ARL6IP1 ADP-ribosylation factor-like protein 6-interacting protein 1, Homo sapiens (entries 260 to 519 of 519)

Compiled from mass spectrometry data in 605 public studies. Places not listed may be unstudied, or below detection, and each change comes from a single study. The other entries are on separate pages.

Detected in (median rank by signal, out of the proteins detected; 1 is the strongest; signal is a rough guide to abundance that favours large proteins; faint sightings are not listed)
- trophectoderm-like cells | no. 2900 of 8600 (1 study)
- hippocampal graft (Homo sapiens with Mus musculus) | no. 2800 of 7600 (1 study)
- Jurkat cells | no. 2500 of 6500 (10 studies, middle half 1700 to 2800)
- Ewing sarcoma xenograft tumors (Homo sapiens with Mus musculus) | no. 2400 of 5600 (1 study)
- dermal fibroblasts | no. 2500 of 6100 (4 studies, 1200 to 3500)
- skeletal muscle myotubes | no. 1900 of 3600 (1 study)
- skull | no. 2300 of 5100 (1 study)
- amnion | no. 1500 of 2100 (1 study)
- medulloblastoma | no. 2800 of 7700 (2 studies, 2000 to 3700)
- WPMY-1 cells | no. 1800 of 3100 (1 study)
- pancreatic islets | no. 2700 of 6900 (1 study)
- SNU-387 cells | no. 2600 of 6300 (2 studies, 2600 to 2700)
- AGS cells | no. 2400 of 5300 (3 studies, 1800 to 2700)
- SH-SY5Y cells | no. 3000 of 8000 (8 studies, middle half 1300 to 3700)
- GSC456 glioblastoma stem cells | no. 2800 of 7000 (1 study)
- Ramos cells | no. 2800 of 6800 (1 study)
- OVSAHO cells | no. 2400 of 5000 (1 study)
- DKFZ-BT66 cells | no. 2600 of 5700 (1 study)
- kidney | no. 2700 of 6400 (1 study)
- breast tumor | no. 2300 of 4600 (1 study)
- AML blasts | no. 2400 of 5000 (1 study)
- SK-HEP-1 cells | no. 2100 of 3600 (1 study)
- coronary artery endothelial cells | no. 1900 of 3100 (1 study)
- oral squamous cell carcinoma | no. 2300 of 4600 (1 study)
- internal thoracic artery endothelial cells | no. 1900 of 3000 (1 study)
- WI-38 cells | no. 1700 of 2500 (1 study)
- THP-1 cells (Homo sapiens with Mycobacterium marinum) | no. 1900 of 3100 (1 study)
- DU145 cells | no. 2700 of 6200 (2 studies, 2100 to 3400)
- HFF-1 cells | no. 2400 of 4700 (4 studies, 470 to 6200)
- BJ-5ta cells | no. 2800 of 6400 (1 study)
- nasal epithelium ALI culture (Homo sapiens with Severe acute respiratory syndrome coronavirus 2) | no. 2300 of 4300 (1 study)
- exocrine pancreas | no. 2700 of 5800 (2 studies, 2500 to 2900)
- HT-29 cells | no. 3400 of 9400 (2 studies, 2900 to 4000)
- differentiated neural progenitor cells | no. 2800 of 5900 (1 study)
- diffuse intrinsic pontine glioma cells | no. 2300 of 4100 (1 study)
- bone marrow mesenchymal progenitor cells | no. 2100 of 3500 (1 study)
- BT-549 cells | no. 3000 of 7000 (1 study)
- JHOC-5 cells | no. 3000 of 6900 (2 studies, 1400 to 4500)
- SF188 cells | no. 1900 of 2800 (1 study)
- MDA-MB-468 cells | no. 3800 of 11000 (1 study)
- MIA PaCa-2 cells | no. 2900 of 6100 (6 studies, 1400 to 4800)
- breast | no. 2900 of 5900 (1 study)
- nasal epithelium ALI culture | no. 2500 of 4300 (1 study)
- melanoma | no. 3200 of 7300 (3 studies, 2500 to 3800)
- tumor-associated macrophages | no. 2600 of 4700 (2 studies, 1200 to 4000)
- BeWo b30 cells | no. 2400 of 4000 (1 study)
- brain microvascular endothelial cells | no. 2700 of 5100 (4 studies, 1900 to 3100)
- cardiac fibroblasts | no. 2400 of 3900 (1 study)
- BT-20 cells | no. 3500 of 8100 (1 study)
- Panc 10.05 cells | no. 2900 of 5500 (1 study)
- colon | no. 2200 of 3300 (2 studies, 1600 to 2900)
- stem cell-derived cardiomyocyte aggregates | no. 2500 of 4000 (1 study)
- HCT-15 cells | no. 2900 of 5400 (1 study)
- kidney tubulointerstitium | no. 3300 of 6800 (1 study)
- OKF6/TERT1 cells | no. 2600 of 4100 (1 study)
- cancer-associated fibroblasts | no. 3300 of 6700 (2 studies, 2400 to 4100)
- C3A cells | no. 2300 of 3400 (1 study)
- bone marrow stromal stem cells | no. 2400 of 3700 (1 study)
- aortic valve | no. 2500 of 3800 (1 study)
- esophagus | no. 3100 of 5900 (2 studies, 2900 to 3300)
- sperm | no. 3300 of 6800 (2 studies, 2900 to 3800)
- vertebra | no. 3000 of 5700 (1 study)
- A549 cells (Homo sapiens with Influenza A virus) | no. 3800 of 8800 (2 studies)
- retinal pigment epithelium | no. 3400 of 7100 (1 study)
- iPSC-derived neural cells | no. 3700 of 8300 (1 study)
- colorectal tumor | no. 2600 of 4000 (3 studies, 1600 to 3100)
- U937 cells | no. 3300 of 6400 (3 studies, 900 to 4600)
- Huh7 cells (Homo sapiens with MERS coronavirus) | no. 3400 of 6900 (1 study)
- jejunal enteroids | no. 3400 of 6700 (1 study)
- SNU-C5 cells (Homo sapiens with Escherichia coli) | no. 3900 of 9100 (1 study)
- H1299 cells | no. 3500 of 7300 (3 studies, 2500 to 4200)
- BT-474 cells | no. 3700 of 8000 (2 studies, 2300 to 5100)
- DKFZ-BT40 cells | no. 3100 of 5600 (1 study)
- CD4+CCR6+ T cells | no. 3000 of 5000 (1 study)
- KM12 cells | no. 3100 of 5500 (2 studies, 2900 to 3300)
- C-28/I2 cells | no. 2600 of 3800 (1 study)
- neuroblastoma cells | no. 2600 of 3800 (1 study)
- SNU-C5 cells | no. 3800 of 8000 (1 study)
- U1 cells (Homo sapiens with Human immunodeficiency virus 1) | no. 3400 of 6400 (1 study)
- HFFF2 cells (Homo sapiens with Human betaherpesvirus 5) | no. 3500 of 6800 (1 study)
- SW1990 cells | no. 3600 of 7000 (1 study)
- LNCaP cells | no. 3500 of 6300 (2 studies, 2800 to 4100)
- endothelial cells | no. 2800 of 4300 (1 study)
- A2780 cells | no. 3500 of 6300 (2 studies, 3000 to 4000)
- lung | no. 3400 of 5800 (3 studies, 1100 to 4300)
- MM.1S cells | no. 3300 of 5400 (3 studies, 2900 to 4000)
- A549 cells (Homo sapiens with Simian adenovirus Y25 with Severe acute respiratory syndrome coronavirus 2) | no. 3600 of 6400 (1 study)
- PC-3 cells | no. 3900 of 7200 (4 studies, 2000 to 4300)
- bladder cancer cell lines | no. 3200 of 4900 (1 study)
- pelvis bone marrow | no. 3500 of 5500 (1 study)
- MRC-5 cells (Homo sapiens with Simian adenovirus Y25 with Severe acute respiratory syndrome coronavirus 2) | no. 3700 of 5900 (1 study)
- cancer cell lines | no. 3900 of 6600 (1 study)
- colon cancer cells | no. 3700 of 6100 (1 study)
- midbrain organoids | no. 3800 of 6300 (1 study)
- HCCLM3 cells | no. 3700 of 5800 (1 study)
- MelJuSo cells | no. 4000 of 6700 (1 study)
- N/TERT-1 keratinocytes | no. 4100 of 6900 (1 study)
- VL-17A cells | no. 3900 of 6100 (1 study)
- tumor pericytes | no. 3800 of 5600 (1 study)
- HEK293 Flp-In cells | no. 4700 of 8400 (1 study)
- iPSC-derived neuronal cells | no. 4500 of 7600 (1 study)
- MRC-5 cells | no. 4000 of 5900 (1 study)
- HFFF2 cells | no. 4300 of 6700 (1 study)
- A-498 cells | no. 4500 of 7400 (1 study)
- Flp-In 293 cells | no. 4600 of 7700 (1 study)
- mesenchymal stem cells | no. 4300 of 6800 (3 studies, 1200 to 4700)
- pancreatic cancer cells | no. 4300 of 6300 (1 study)
- HFFF-TERT fibroblasts (Homo sapiens with Vaccinia virus) | no. 4400 of 6500 (2 studies, 4000 to 4800)
- lentoid bodies | no. 5100 of 8700 (1 study)
- SU.86.86 cells | no. 4900 of 7900 (1 study)
- MCF10A cells | no. 4800 of 7200 (3 studies, 2100 to 5500)
- cultured breast cell line | no. 4700 of 6900 (1 study)
- Flp-In T-REx 293 cells | no. 5300 of 8300 (1 study)
- THP-1 macrophages (Homo sapiens with Vaccinia virus) | no. 5000 of 7200 (1 study)
- KBM-7 cells | no. 5200 of 7500 (1 study)
- D283 Med cells | no. 6100 of 9600 (1 study)

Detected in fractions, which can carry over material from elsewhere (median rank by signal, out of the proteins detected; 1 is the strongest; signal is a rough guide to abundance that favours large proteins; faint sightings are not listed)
- HEK293T cells, REEP5-positive ER membrane vesicles | no. 150 of 3700 (1 study)
- NGP cells, plasma membrane | no. 200 of 5500 (1 study)
- Kelly cells, plasma membrane | no. 160 of 3400 (1 study)
- NB-EBC1 cells, plasma membrane | no. 220 of 5000 (1 study)
- ARPE-19 cells, late endosomes | no. 160 of 2400 (1 study)
- IMR-90 cells, soluble fraction | no. 280 of 7100 (1 study)
- neuroblastoma xenograft, plasma membrane | no. 230 of 4300 (1 study)
- HAP1 cells, mitochondria | no. 210 of 2700 (1 study)
- brain white matter, myelin | no. 280 of 4600 (1 study)
- IMR-5 cells, plasma membrane | no. 290 of 4500 (1 study)
- SK-N-AS cells, plasma membrane | no. 290 of 4400 (1 study)
- glioblastoma cells, mitochondria-associated membranes | no. 380 of 7500 (1 study)
- rhabdomyosarcoma cells, membranes | no. 310 of 4500 (1 study)
- SH-SY5Y cells, plasma membrane | no. 350 of 4600 (1 study)
- 786-O cells, extracellular vesicles | no. 140 of 690 (1 study)
- THP-1 macrophages, lipid droplets | no. 220 of 1600 (1 study)
- MCF7 cells, extracellular vesicles | no. 190 of 940 (1 study)
- adipocytes, extracellular vesicles | no. 200 of 920 (1 study)
- NLF cells, plasma membrane | no. 460 of 4300 (1 study)
- myoblasts, membranes | no. 420 of 3000 (1 study)
- MRC-5 cells, membranes | no. 420 of 2800 (1 study)
- retina, RIPA buffer extract | no. 540 of 4600 (1 study)
- HEK293 cells, mitochondria | no. 780 of 7000 (2 studies, 590 to 970)
- SK-N-BE(2)-C cells, plasma membrane | no. 660 of 4900 (1 study)
- P493-6 cells, membranes | no. 580 of 2700 (1 study)
- Caco-2 cells, membranes | no. 600 of 2600 (1 study)
- ARPE-19 cells, early endosomes | no. 650 of 2600 (1 study)
- PNT2 cells, membranes | no. 770 of 3000 (1 study)
- lung, soluble fraction | no. 680 of 2300 (1 study)
- ascites, extracellular vesicles | no. 770 of 2900 (1 study)
- NBL-S cells, plasma membrane | no. 1100 of 4800 (1 study)
- hippocampus, RIPA buffer extract | no. 1100 of 4200 (1 study)
- retinal pigment epithelium, mitochondria-enriched fraction | no. 1200 of 4100 (1 study)
- engineered vascular tissue, soluble extract | no. 1700 of 8100 (1 study)

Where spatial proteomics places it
- endoplasmic reticulum | MRC-5 cells, fibroblasts, liver, SGBS adipocytes
- cytoplasm (UniProt gives endomembrane system and endoplasmic reticulum) | MRC-5 cells, fibroblasts

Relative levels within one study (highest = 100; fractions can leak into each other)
- kidney cancer cell lines 100, urinary tract cancer cells 81, ovary cancer cell lines 73, breast cancer cell lines 72, down to haematopoietic and lymphoid cancer cell lines 48
- CAL-33 cells 100, HEK293T cells 53, SK-N-AS cells 46, Jurkat cells 38
- RPE1 cells 100, U2OS cells 67, HEK293T cells 38, HCT116 cells 38
- SNU-182 cells 100, Huh7 cells 73, HLE cells 72, Hep3B cells 66, down to HuH-1 cells 23
- SK-MEL-2 cells 100, NCI-H1975 cells 87, MCF7 cells 79, LPS141 cells 76, down to Jurkat cells 26
- AsPC-1 cells 100, Panc 10.05 cells 53, SW1990 cells 36, MIA PaCa-2 cells 29, down to HPAC cells 18
- SNU-182 cells 100, Huh7 cells 73, HLE cells 72, Hep3B cells 66, down to PH5CM-LTb1 cells 19
- CaOV3 cells 100, SK-OV-3 cells 91, JHOC-5 cells 73, ES-2 cells 60, down to A2780 cells 23
- fractions of neural stem cells: cytosol 100, whole 80, nucleus 45
- fractions of HEK293T cells: REEP5-positive ER membrane vesicles 100, microsomes 3, whole 1
- fractions of MDA-MB-231 cells: large extracellular vesicles 100, motile vesicles 86, blebbisomes 68, small extracellular vesicles 14

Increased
- TGS1 knockdown vs control shRNA — human acute myeloid leukaemia cells — 1.5x (n=3)
- osteogenic induction for 14 days vs growth medium (day 0), mock control cells — human ASC/TERT1 adipose-derived mesenchymal stem cells carrying an empty vector — 2.2x (n=3)
- triple-negative breast tumor vs matched adjacent non-tumor tissue — surgically resected breast tissue from patients with triple-negative breast cancer — 3.2x (n=9)
- 1% O2 vs 20% O2 for 7 days — primary human coronary artery endothelial cells cultured for 7 days — 1.5x (n=5)
- covalent PIN1 inhibitor CL41 vs DMSO — cultured human cells — 1.4x (n=2)
- Torin plus ATR inhibitor vs Torin alone — cultured human cells (FamC set) — 1.7x (n=4)
- Torin plus ATR inhibitor vs Torin alone — cultured human cells (FamB set) — 2x (n=4)
- rosiglitazone vs solvent control — adipocytes differentiated in culture from stromal vascular fraction cells of human subcutaneous adipose tissue — 7x (n=7)
- 20 µM berberine vs DMSO control — human DLD-1 colon cancer cells — 2.5x (n=3, technical repeats)
- neoplastic parenchyma vs histologically healthy acinar parenchyma — microdissected parenchymal regions of pancreas from pancreatic ductal adenocarcinoma patients — 2.6x (n=9)
- IFNγ vs untreated — human HAP1 wild-type cells — 1.8x (n=3)
- hypoxia (1% O2, 1 week) vs normoxia (21% O2) — human HEK293 wild-type cells — 1.5x (n=3)
- MG132 vs DMSO in complete medium — human HEK293T cells — 1.8x (n=4)
- MLN4924 vs DMSO in complete medium — human HEK293T cells — 2.4x (n=4)
- MG132 vs DMSO in cysteine-free medium — human HEK293T cells — 4.2x (n=4)
- MLN4924 vs DMSO in cysteine-free medium — human HEK293T cells — 3.5x (n=4)
- HCMV infection (72 h) vs mock, in wild-type cells — human HFF-1 foreskin fibroblasts — 2x (n=4)
- 15 h (M/early G1) vs 0 h after release from palbociclib arrest — human hTERT-RPE-1 cells synchronised with palbociclib — 1.4x (n=2)
- ATG12 knockout vs wild type — day-12 induced neurons derived from human H9 embryonic stem cells — 1.3x (n=3)
- 9 days of differentiation vs undifferentiated iPSCs — human iPSC-derived NGN2-induced glial-free excitatory neurons (igNeurons) differentiated from iPSCs — 1.5x (n=3)
- iPSC 201B7 vs parental dermal fibroblasts — human induced pluripotent stem cells 201B7 vs human dermal fibroblasts HDF1388 in culture — 2.8x (n=3)
- lesional vs non-lesional skin of psoriasis patients — laser-microdissected inner epidermis (excluding stratum corneum) of human skin biopsies — 1.6x (n=8)
- day 15 of differentiation vs day 0, wild type — human LUHMES cells differentiated towards neurons in culture — 1.6x (n=3)
- TGF-β1 (10 days) vs untreated — human MCF10A cells — 1.4x (n=2)
- tamoxifen-resistant (TAMR) vs parental, both serum-starved and unstimulated — human MCF7 breast cancer cells — 1.6x (n=3)
- hydroxychloroquine vs water control — human MIA PaCa-2 pancreatic cancer cells — quantified only in HCQ (n=3)
- CDS2 knockout vs control sgRNA — human NCI-H2030 lung cancer cells — 2.1x (n=4)
- day 8 vs day 0 of neuronal induction, 2D culture — human ReNcell neural stem cells differentiated into neurons — 1.4x (n=2)
- day 18 vs day 0 of neuronal induction, 2D culture — human ReNcell neural stem cells differentiated into neurons — 1.4x (n=2)
- day 8 vs day 0 of neuronal induction, 3D culture — human ReNcell neural stem cells differentiated into neurons — 1.4x (n=2)
- day 18 vs day 0 of neuronal induction, 3D culture — human ReNcell neural stem cells differentiated into neurons — 1.8x (n=2)
- palbociclib alone (enlarged) vs palbociclib plus Torin1 for 6 days — human RPE1 cells arrested in G1 with palbociclib — 1.8x (n=3)
- enlarged cells vs contact-inhibited cells, both in palbociclib for 6 days — human RPE1 cells arrested in G1 with palbociclib — 1.3x (n=3)
- 10 µM TBBPS vs DMSO (4 days) — in vitro differentiated human SGBS adipocytes — 1.8x (n=4)
- rosiglitazone vs DMSO (8 days) — in vitro differentiated human SGBS adipocytes — 2.1x (n=3)
- 10 µM TBBPA vs DMSO (8 days) — in vitro differentiated human SGBS adipocytes — 2.4x (n=4)
- 10 µM TBBPS vs DMSO (8 days) — in vitro differentiated human SGBS adipocytes — 2x (n=4); this study has 2 more such comparisons
- retinoic acid in 10% FBS for 6 days vs undifferentiated — human SH-SY5Y neuroblastoma cells — 2.5x (n=3)
- retinoic acid then retinoic acid plus TPA in 10% FBS for 6 days vs undifferentiated — human SH-SY5Y neuroblastoma cells — 2.4x (n=3)
- 2 days after wounding vs 1 day after wounding — full-thickness skin biopsies from leg wounds of healthy older adults — 1.5x (n=14)
- 7 days after wounding vs 1 day after wounding — full-thickness skin biopsies from leg wounds of healthy older adults — 1.3x (n=14)
- sham-irradiated cultures at 7 days vs 1 day — 3D aggregates of human embryonic stem cell-derived cardiomyocytes (H9 line), 60 days old — 1.7x (n=5)
- FB23-2 (8 µM, 24 h) vs DMSO — patient-derived SU-DIPGXIII diffuse midline glioma cells — 1.7x (n=3)
- PMA-differentiated M0 macrophages vs undifferentiated THP-1 monocytes — PMA-differentiated human THP-1 macrophages vs human THP-1 cells — 2.7x (n=3)
- DON plus prostratin vs untreated — human U1 promonocytic cells latently infected with HIV-1 — 1.4x (n=3)
- RAD23B siRNA vs non-targeting control siRNA, in etoposide-induced senescent cells — human WI-38 fibroblasts made senescent by etoposide treatment — 2.4x (n=4)
- RAD23B siRNA vs non-targeting control siRNA, in replicatively senescent cells — human WI-38 fibroblasts replicatively senescent at population doubling level 68 — 2.1x (n=4)

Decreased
- vemurafenib (24 h) vs untreated — human A375 melanoma cells — 1.7x (n=3)
- RTCB knockout vs non-targeting control, both pre-treated with interferon alpha — human A549 lung adenocarcinoma cells pre-treated with interferon alpha — 1.7x (n=4)
- doxycycline-induced EWSR1-FLI1 knockdown vs untreated — human A673 Ewing sarcoma cells with doxycycline-inducible EWSR1-FLI1 shRNA — 1.6x (n=3)
- SARS-CoV-2 infection (24 h) vs mock — human Calu-3 cells — 1.8x (n=3)
- Torin vs DMSO — cultured human cells (FamC set) — 1.6x (n=4)
- Torin vs DMSO — cultured human cells (FamB set) — 2.5x (n=4)
- TGFB1 (10 ng/mL, 48 h) vs untreated — human HCCLM3 hepatocellular carcinoma cells — 6.1x (n=3)
- Inflachromene (5 days) vs untreated — proliferative early-passage human IMR90 lung fibroblasts — 1.5x (n=3)
- serum starvation (0.01% FBS, 1 day) vs complete medium — proliferative early-passage human IMR90 lung fibroblasts — 1.9x (n=3)
- day 15 vs day 9 of differentiation — human iPSC-derived NGN2-induced glial-free excitatory neurons (igNeurons) differentiated from iPSCs — 1.9x (n=3)
- differentiation day 2 (48 h) vs proliferating myoblasts (day -1) — immortalized human KM155C25 skeletal muscle satellite cells — 1.5x (n=3)
- differentiation day 3 (72 h) vs proliferating myoblasts (day -1) — immortalized human KM155C25 skeletal muscle satellite cells — 1.8x (n=3)
- differentiation day 4 (96 h) vs proliferating myoblasts (day -1) — immortalized human KM155C25 skeletal muscle satellite cells — 2.2x (n=3)
- hepatocellular carcinoma tumor vs adjacent non-tumor tissue — liver tissue from patients with hepatocellular carcinoma — 2x (n=124)
- idiopathic pulmonary fibrosis vs non-ILD control — soluble protein fraction of human lung tissue — 11x (n=5)
- day 10 vs day 1 of differentiation, without IGF1 — primary human myotubes differentiated in culture from skeletal muscle myoblasts in serum-free medium — 1.8x (n=4)
- day 10 vs day 1 of differentiation, with IGF1 — primary human myotubes differentiated in culture from skeletal muscle myoblasts in serum-free medium — 1.7x (n=4)
- olaparib plus abiraterone (24 h) vs untreated — patient-derived organoids from metastatic prostate cancer (line B110L) — 2x (n=2)
- olaparib plus abiraterone vs olaparib alone (24 h) — patient-derived organoids from metastatic prostate cancer (line B110L) — 2.2x (n=2)
- formic acid vs water resuspension of the pellet — proteinase K-resistant amyloid-enriched pellet from human RT4 bladder cancer cells — 3.3x (n=3)
- SW620 vs SW480 cells — human SW620 colorectal adenocarcinoma cells vs human SW480 colorectal adenocarcinoma cells — 1.6x (n=3)
- Sertoli cell only syndrome vs obstructive azoospermia with normal spermatogenesis — formalin-fixed paraffin-embedded testis biopsies from men with azoospermia — 33x (n=9)
- TBXT-inhibiting DARPin D4 vs control DARPin E3_5, both with non-targeting sgRNA — human UM-Chor1 chordoma cells expressing Cas9 — 2.2x (n=3)
- TBXT-inhibiting DARPin D4 vs control DARPin E3_5, both with IGFBP3 knockout — human UM-Chor1 chordoma cells expressing Cas9 — 1.7x (n=3)

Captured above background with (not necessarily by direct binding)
- 6psHA pull-down vs biotin alone — pull-downs with NeutrAvidin beads from lysates of human bone marrow stromal cells — 2.9x (n=5)
- K57A-Rlig1 pull-down vs bead control, unstressed cells — pull-downs with recombinant K57A-Rlig1 from lysates of human HEK293 Rlig1-knockout cells vs pull-downs with beads alone from lysates of human HEK293 Rlig1-knockout cells — 4.5x (n=3)
- ARL6IP1 homodimer (V1-ARL6IP1/V2-ARL6IP1) pull-down vs Venus control — GFP-Trap pull-downs from human HEK293T cells transiently expressing split-Venus constructs — 5500x (n=3)
- ARL6IP1-FAM134B heterodimer (V1-ARL6IP1/V2-FAM134B) pull-down vs Venus control — GFP-Trap pull-downs from human HEK293T cells transiently expressing split-Venus constructs — 2000x (n=3)
- FAM134C homodimer pull-down vs Venus fragments alone — anti-GFP pull-downs from human HEK293T cells transiently expressing split-Venus fragments — quantified only in FAM134C homodimer (n=3)
- FAM134B BiCAP pull-down vs control vector pull-down — anti-GFP BiCAP pull-downs from human HEK293T cells co-expressing V1 and V2 constructs — 53x (n=3)
- FAM134B BiCAP pull-down vs control vector pull-down, both with Torin 1 — anti-GFP BiCAP pull-downs from human HEK293T cells co-expressing V1 and V2 constructs — 69x (n=3)
- SFB-FAM134B pull-down vs SFB-empty pull-down, both with non-targeting siRNA — pull-downs of SFB-tagged proteins from human HEK293T cells — quantified only in FAM134B NT (n=3)
- 673A-Ald probe pull-down vs DMSO no-probe control — streptavidin pull-downs from human cells with doxycycline-induced NRAS Q61R expression after 14 days of senescence induction — quantified only in 673A-Ald probe (n=4)
- 673A-MA probe pull-down vs DMSO no-probe control — streptavidin pull-downs from human cells with doxycycline-induced NRAS Q61R expression after 14 days of senescence induction — quantified only in 673A-MA probe (n=4)
- LAMTOR1-GFP pull-down vs GFP alone, in USP32 wild-type cells — GFP-Trap pull-downs from transfected human RPE-1 cells — 2.7x (n=3)
- GFP-FAM134B pull-down vs GFP alone — anti-GFP pull-downs from human U2OS cells — quantified only in FAM134B DMSO (n=3)

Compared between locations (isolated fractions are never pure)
- density fraction 4 (endo-lysosomal-enriched EVs) vs fraction 1 (plasma membrane-enriched EVs) — extracellular vesicles isolated by density gradient from postmortem brain tissue of individuals with Alzheimer's disease — 3x higher (n=8)
- density fraction 8 vs fraction 1 — extracellular vesicles isolated by density gradient from postmortem brain tissue of individuals with Alzheimer's disease — 3x higher (n=5)
- isolated cerebral vessels vs bulk cortical tissue — cortical brain tissue of healthy adult humans — 12x higher (n=4)
- nuclear vs cytoplasmic fraction, mock-infected — Homo sapiens foreskin fibroblasts — 8x lower (n=3)
- nuclear fraction vs cytoplasmic fraction — Homo sapiens HEK293F cells — quantified only in cytoplasm input (n=4)
- KURAMOCHI vs CAOV3 cells — Homo sapiens — 2.1x lower (n=6)
- CD44-negative GLAST-negative oligodendrocyte-like cells vs CD44-positive GLAST-positive astrocyte-like cells — sorted cells of the IDH1-mutant astrocytoma-derived line LGG275 after growth factor withdrawal — 1.7x lower (n=3)
- liver sinusoidal endothelial cells vs hepatocytes — Homo sapiens — 1.9x lower (n=3)
- MoVes vs small EVs — extracellular vesicles from human MDA-MB-231 breast cancer cells — 6.2x higher (n=3)
- nucleus vs whole cell input — human neural stem cells — 1.8x lower (n=4)
- nucleus vs cytosol — human neural stem cells — 2.1x lower (n=4)
- hSYN1::dTomato+ neurons vs SOX2::EGFP+ progenitors at day 60 — Homo sapiens — 1.3x higher (n=3)

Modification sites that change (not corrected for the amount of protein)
- K114 ubiquitination (GlyGly-Lys) (Q15041): SARS-CoV-2 infection (24 h) vs mock — human A549-ACE2 cells — 2.1x higher (n=4)
- K96 ubiquitination (diGly remnant on lysine) (Q15041): CCNF knockout vs wild type — human SH-SY5Y cells — 1.5x higher (n=4)